## HCLS1-binding protein 3 (Hs1bp3), Rattus norvegicus

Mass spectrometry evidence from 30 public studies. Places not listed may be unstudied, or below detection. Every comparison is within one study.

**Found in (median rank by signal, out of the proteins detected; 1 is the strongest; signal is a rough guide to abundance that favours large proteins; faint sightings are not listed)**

NR8383 cells: #1200 of 6000 (1 study)
neurointermediate lobe of pituitary: #1800 of 7400 (2 studies, 1700 to 1900)
bone marrow mesenchymal stromal cells: #1800 of 7300 (1 study)
kidney: #1900 of 7300 (3 studies, 1300 to 2300)
PC12 cells: #1600 of 3900 (1 study)
kidney tubules: #2000 of 5900 (1 study)
cultured neuronal cells: #2300 of 6300 (1 study)
glomerulus: #2400 of 6200 (1 study)
spinal cord: #2500 of 6700 (2 studies, 920 to 4000)
trigeminal ganglion: #2100 of 4800 (1 study)
INS-1E cells: #3100 of 10000 (1 study)
lung: #2700 of 7600 (2 studies, 2000 to 3500)
prostate: #2200 of 3900 (1 study)
heart primordium: #3100 of 7200 (1 study)
left atrium: #2900 of 5600 (1 study)
submandibular gland: #2600 of 4700 (1 study)
right atrium: #2900 of 5700 (1 study)
thymus: #2500 of 3800 (1 study)
left ventricle: #3000 of 5400 (1 study)
heart: #3400 of 6400 (3 studies, 2700 to 3600)
R28 cells: #2700 of 4200 (1 study)
right ventricle: #3200 of 5300 (1 study)
cardiomyocytes: #3400 of 5500 (1 study)
primitive heart tube: #3900 of 7100 (1 study)
testis: #3800 of 5600 (1 study)
hippocampus: #3800 of 5600 (5 studies, 2000 to 3900)

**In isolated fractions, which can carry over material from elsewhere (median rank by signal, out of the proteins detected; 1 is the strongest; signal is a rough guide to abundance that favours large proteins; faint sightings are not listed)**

INS-1E cells, cytoplasm: #1400 of 6800 (1 study)

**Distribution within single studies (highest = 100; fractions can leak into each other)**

kidney 100, lung 85, testis 32
fractions of INS-1E cells: cytoplasm 100, whole 31, nucleus 5, membranes 3

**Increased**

3 days of differentiation vs undifferentiated myoblasts — membrane-enriched fraction of rat L6 myoblast cell line differentiated into myotubes — 1.9-fold (n=3)
7-day myotubes vs undifferentiated myoblasts — membrane-enriched fraction of rat L6 myoblast cell line differentiated into myotubes — 2.5-fold (n=3)

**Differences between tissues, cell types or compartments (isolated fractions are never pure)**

cytoplasm vs total lysate — Rattus norvegicus INS-1E cells — 2.5-fold higher (n=3)
membrane fraction vs total lysate — Rattus norvegicus INS-1E cells — 15-fold lower (n=3)
nucleus vs total lysate — Rattus norvegicus INS-1E cells — 7.1-fold lower (n=3)
testis vs kidney — Rattus norvegicus — 3.1-fold lower (n=4)